GLYMA_19G197500 UBC core domain-containing protein in Glycine max

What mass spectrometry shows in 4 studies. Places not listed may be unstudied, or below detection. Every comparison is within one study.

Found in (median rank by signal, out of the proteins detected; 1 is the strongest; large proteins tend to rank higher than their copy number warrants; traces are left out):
- radicle — #1100 of 3100 (1 study)
- leaf — #1400 of 4500 (2 studies, 1100 to 1700)
- alternative protein food — #2300 of 4300 (1 study)